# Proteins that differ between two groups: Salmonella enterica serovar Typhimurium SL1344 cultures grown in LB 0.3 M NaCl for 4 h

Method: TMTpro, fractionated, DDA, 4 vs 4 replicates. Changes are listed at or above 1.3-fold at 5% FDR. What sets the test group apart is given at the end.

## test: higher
id,protein_name,fold_change
citT,citrate carrier,3.3×
yjfO,hypothetical exported protein,3×
cadA,lysine decarboxylase,1.8×
fes,enterochelin esterase,1.7×
citF,citrate lyase alpha chain,1.7×
mntH,Probable manganese transport protein mntH.,1.6×
yciG,conserved hypothetical protein,1.6×
traS,"conjugative transfer, surface exclusion protein",1.6×
FQ312003.1_prot_CBW16455.1_355,probable terminal oxidase subunit I,1.6×
ymdF,conserved hypothetical protein,1.6×
FQ312003.1_prot_CBW20556.1_4470,"PTS transport system, IIB component",1.6×
FQ312003.1_prot_CBW17538.1_1442,conserved hypothetical protein,1.6×
katN,catalase,1.6×
ybhS,hypothetical inner membrane protein,1.5×
malF,maltose transport inner membrane protein,1.5×
acnA,aconitate hydratase 1 (citrate hydro-lyase 1),1.5×
FQ312003.1_prot_CBW16892.1_793,HlyD-family secretion protein,1.5×
katE,catalase HPII,1.5×
FQ312003.1_prot_CBW17564.1_1468,hypothetical secreted hydrolase,1.5×
speF,"ornithine decarboxylase, ind",1.4×
dadA,D-amino acid dehydrogenase small subunit,1.4×
FQ312003.1_prot_CBW18011.2_1916,conserved hypothetical protein,1.4×
yfjG,conserved hypothetical protein,1.4×
ycgB,conserved hypothetical protein,1.4×
FQ312003.1_prot_CBW20559.1_4473,hypothetical sugar isomerase,1.4×
nifJ,pyruvate,1.4×
gcd,glucose dehydrogenase,1.4×
slsA,conserved hypothetical protein,1.4×
cyoB,cytochrome o ubiquinol oxidase subunit I,1.4×
hutH,histidine ammonia-lyase,1.4×
FQ312003.1_prot_CBW17584.1_1488,hypothetical hydrolase,1.4×
FQ312003.1_prot_CBW17583.1_1487,glycogen debranching protein,1.4×
gltJ,glutamate/aspartate transport system permease protein GltJ,1.4×
poxB,pyruvate dehydrogenase,1.4×
yhjD,hypothetical membrane protein,1.4×
FQ312003.1_prot_CBW17291.1_1192,hypothetical membrane protein,1.4×
FQ312003.1_prot_CBW18475.1_2382,hypothetical decarboxylase,1.4×
narZ,respiratory nitrate reductase 2 alpha chain,1.3×
gntT,high-affinity gluconate transporter,1.3×
acs,acetyl-coenzyme A synthetase,1.3×
nupC,nucleoside permease NupC,1.3×
putA,,1.3×
yciE,conserved hypothetical protein,1.3×
ybhF,hypothetical ABC transporter ATP-binding protein,1.3×
pflB,formate acetyltransferase 1,1.3×
yhjK,conserved hypothetical protein,1.3×
nuoG,NADH dehydrogenase I chain G,1.3×
narG,respiratory nitrate reductase 1 alpha chain,1.3×

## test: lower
id,protein,fold_change
sicA,type III secretion-associated chaperone,17×
sipB,pathogenicity island 1 Type III secretion system effector protein,16×
sipA,Cell invasion protein SipA,12×
invJ,surface presentation of antigens protein (associated with type III secretion and virulence),11×
spaO,surface presentation of antigens protein (associated with type III secretion and virulence),9.8×
sopB,,9.6×
sctB1,SPI-1 type 3 secretion system translocon protein SctB,8×
FQ312003.1_prot_CBW17359.1_1260,hypothetical outer membrane protein,6.1×
siiC,hypothetical type-I secretion protein,6×
invH,SPI-1 type 3 secretion system pilotin,5.9×
prgH,type III secretion apparatus component,5.8×
sopE,"Type III secretion system effector protein, invasion-associated secreted protein-by rearranging the actin cytoskeleton and disrupting tight junctions",5.8×
invB,chaperone protein for type III secretion system effectors,5.7×
sopD,"Type III secretion system effector protein-involved in bacterial invasion, also promotes secretion or accumulation of fluid",5.7×
prgI,type III secretion system apparatus,5.4×
sipD,pathogenicity island 1 Type III secretion system apparatus-part of the Translocon,5.1×
invA,secretory apparatus of type III secretion system,4.7×
hilA,invasion protein regulator,4.7×
siiB,hypothetical integral membrane protein,4.7×
invC,secretory apparatus ATP synthase (associated with virulence),4.7×
sctL1,SPI-1 type 3 secretion system stator protein,4.7×
siiE,large repetitive protein,4.5×
invG,type III secretion system secretory apparatus,4.1×
sirC,Transcriptional regulator SirC,4.1×
spaP,type III secretion system secretory apparatus,3.7×
slrP,"Type III secretion system effector protein, leucine rich repeat-Acts as a ubiquitin ligase for thioredoxin. Also targets the ERdj3 chaperone of mammalian cells",3.6×
sptP,"Type III secretion system effector protein, Inhibits Cdc42 and Ra",3.4×
pipC,cell invasion protein,3.1×
sopA,Type III secretion system effector protein SopA-required for invasion and bacterial escape from the SCV,2.6×
prgK,type III secretion system apparatus,2.4×
FQ312003.1_prot_CBW19211.1_3119,hypothetical protein,2.1×
pduE,diol dehydratase small subunit,2.1×
pagC,outer membrane invasion protein (PagC),2.1×
pduJ,propanediol utilization protein,1.9×
pduD,diol dehydratase medium subunit,1.9×
pduB,hypothetical propanediol utilization protein PduB,1.9×
flgI,Flagellar P-ring protein precursor,1.7×
FQ312003.1_prot_CBW17663.1_1567,possible methyltransferase,1.7×
fliM,flagellar motor switch protein FliM,1.7×
FQ312003.1_prot_CBW18540.1_2447,hypothetical protein,1.7×
fliZ,FliZ protein,1.6×
FQ312003.1_prot_CBW17060.1_961,hypothetical bacteriophage lipoprotein,1.6×
FQ312003.1_prot_CBW17864.1_1769,hypothetical exported protein,1.6×
flgM,negative regulator of flagellin synthesis (anti-sigma factor),1.6×
fliS,flagellar protein FliS,1.6×
fljB,flagellin,1.6×
fliL,flagella biosynthesis protein,1.6×
fliC,flagellin,1.6×
fliG,flagellar motor switch protein FliG,1.6×
ybfE,conserved hypothetical protein,1.5×
FQ312003.1_prot_CBW18385.1_2291,hypothetical receptor/regulator protein,1.5×
pgtE,outer membrane protease E,1.5×
dhaB,glycerol dehydratase large subunit,1.5×
fliI,flagellum-specific ATP synthase,1.5×
fliB,lysine-N-methylase (ec 2.1.1.-) (lysine N-methyltransferase),1.5×
tdcD,propionate kinase,1.5×
FQ312003.1_prot_CBW20095.1_4008,hypothetical protein,1.5×
flgL,flagellar hook-associated protein 3,1.5×
pduG,propanediol utilization protein,1.5×
rpoZ,DNA-directed RNA polymerase omega chain,1.4×
srfA,virulence protein,1.4×
FQ312003.1_prot_CBW19287.1_3196,methyl-accepting chemotaxis protein II,1.4×
fliD,flagellar hook associated protein (FliD),1.4×
nanA,N-acetylneuraminate lyase,1.4×
idnO,gluconate 5-dehydrogenase (ec 1.1.1.69) (5-keto-d-gluconate 5-reductase),1.4×
modA,molybdate-binding periplasmic protein precursor,1.4×
hupA,histone like DNA-binding protein HU-alpha (NS2) (HU-2),1.4×
dksA,dosage-dependent dnaK suppressor protein,1.4×
hupB,DNA-binding protein HU-beta,1.4×
FQ312003.1_prot_CBW17967.1_1872,hypothetical exported protein,1.4×
tdcB,catabolic threonine dehydratase,1.4×
FQ312003.1_prot_CBW19229.1_3137,hypothetical protein,1.3×
pyrI,aspartate carbamoyltransferase regulatory subunit,1.3×
fliF,flagellar basal-body M-ring protein,1.3×
srfB,virulence protein,1.3×
FQ312003.1_prot_CBW17398.1_1299,hypothetical transporter,1.3×
hlpA,outer membrane protein OmpH precursor,1.3×
mipA,hypothetical outer membrane protein,1.3×
yiiU,cell division factor ZapB,1.3×
cheW,purine binding chemotaxis protein,1.3×
rl18,L18 Ribosomal Protein,1.3×
rpsQ,30S ribosomal subunit protein S17,1.3×
rplL,50S ribosomal subunit protein L7/L12,1.3×
srfC,virulence protein,1.3×
ssrB,two-component response regulator,1.3×

The two groups: 0.25 mM 7-methylindole vs mock. Salmonella Typhimurium SL1344 was grown for 4 h in high-salt Luria broth with 0.25 mM 7-methylindole or with DMSO vehicle. 7-Methylindole is one of several ring-carbon-methylated indoles that suppress Salmonella epithelial invasion at lower concentrations than indole itself, possibly because their higher lipophilicity strengthens membrane effects.

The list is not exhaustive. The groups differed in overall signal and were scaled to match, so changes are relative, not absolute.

Even at this low dose, SPI-1 type III secretion proteins and effectors are reduced up to about 17-fold (SicA, SipB), together with the regulators HilA and SirC and the SPI-4 proteins. Flagellar motor switch proteins FliM and FliG decrease only slightly. The citrate carrier CitT shows the largest increase.